# Pcsk1, Neuroendocrine convertase 1 in Mus musculus

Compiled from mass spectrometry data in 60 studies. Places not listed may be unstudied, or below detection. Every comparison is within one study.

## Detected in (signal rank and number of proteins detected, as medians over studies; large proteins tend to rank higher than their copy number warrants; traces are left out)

• pancreatic beta cells: rank 160 of 2700 (2 studies, 33 to 290)
• pancreatic islets: rank 280 of 4100 (8 studies, middle half 130 to 340)
• MIN6 cells: rank 440 of 5600 (2 studies, 310 to 580)
• cerebrospinal fluid: rank 440 of 1800 (5 studies, 320 to 940)
• lung tumor: rank 1600 of 4400 (1 study)
• pancreas: rank 2000 of 4200 (2 studies, 140 to 3900)
• hypothalamus: rank 2600 of 6200 (6 studies, 100 to 4100)
• striatum: rank 3100 of 7800 (3 studies, 2200 to 5100)
• thalamus: rank 3400 of 8800 (1 study)
• cerebellum: rank 2200 of 3600 (2 studies, 160 to 4300)
• cultured hippocampal neurons: rank 2500 of 4400 (1 study)
• hippocampus: rank 2900 of 5500 (4 studies, 150 to 4500)
• frontal cortex: rank 2900 of 5400 (2 studies, 2900 to 3000)
• primary neurons: rank 4000 of 9200 (1 study)
• Paneth cells: rank 2900 of 4600 (1 study)
• hippocampal neurons: rank 3900 of 7300 (2 studies, 3100 to 4600)
• Paneth cells (Mus musculus with Salmonella enterica): rank 3100 of 4600 (1 study)
• brain: rank 4100 of 7600 (8 studies, middle half 3800 to 5000)
• cerebral cortex: rank 4200 of 7500 (2 studies, 4100 to 4400)
• colon: rank 4700 of 8800 (3 studies, 4700 to 6000)
• cortex: rank 4500 of 6700 (1 study)
• stomach: rank 5200 of 7700 (1 study)
• intestine: rank 5500 of 8000 (1 study)
• liver: rank 6800 of 11000 (1 study)

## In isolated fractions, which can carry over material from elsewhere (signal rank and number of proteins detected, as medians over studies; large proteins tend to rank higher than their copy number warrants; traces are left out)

• MIN6 cells, extracellular vesicles: rank 47 of 1100 (1 study)
• pancreatic islets, culture medium: rank 17 of 110 (1 study)
• brain, peptide fraction (molecular weight cut-off filtrate): rank 72 of 630 (1 study)
• MIN6 cells, culture medium: rank 160 of 1100 (1 study)
• pancreas, peptide fraction (molecular weight cut-off filtrate): rank 120 of 510 (1 study)
• SCLC cells, extracellular vesicles: rank 380 of 2300 (1 study)

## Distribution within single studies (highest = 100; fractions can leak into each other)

• tectum 100, striatum 94, septum 69, olfactory bulb 58, down to cerebellum 19

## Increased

• 4 weeks vs 1 week of age [brain of C57BL/6J mice]: 1.9x (n=9)
• differentiated enterocyte-like state (Wnt inhibition with IWP-2) vs crypt-like state (Wnt stimulation with CHIR99021) [mini-gut organoids grown from mouse Lgr5+ intestinal stem cells in Matrigel]: 2x (n=3)
• differentiated (Wnt inhibition, IWP-2) vs crypt-like (Wnt stimulation, CHIR99021) [mini-gut organoids grown in Matrigel from mouse Lgr5+ intestinal stem cells]: 2x (n=3)
• cisplatin-treated alveolar lesions vs vehicle-treated central lesions [microdissected small cell lung cancer tumor areas from formalin-fixed lungs of RPF genetically engineered mice]: 2.7x (n=3)

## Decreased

• A30P alpha-synuclein transgenic vs wild type, at 18 months of age [cerebrospinal fluid of mice]: 1.8x (n=6)
• 18 months vs 3 months of age, A30P transgenic [cerebrospinal fluid of mice]: 1.8x (n=6)
• beta-cell Vps41 knockout vs floxed control [pancreatic islets of female mice]: 1.9x (n=3)
• beta-cell Atg7 knockout vs littermate control [islets of Langerhans from young adult mice]: 1.7x (n=3)

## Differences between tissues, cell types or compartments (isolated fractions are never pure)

• cerebellum vs frontal cortex [Mus musculus]: 2.4x lower (n=8)
• distal vs proximal colon epithelium [Mus musculus]: 1.6x lower (n=4)
• dorsal spinal cord vs dorsal root ganglia [Mus musculus]: 9.2x higher (n=6)
• kidney vs brain [Mus musculus]: 3.2x lower (n=2)
• liver vs brain [Mus musculus]: 1.9x lower (n=2)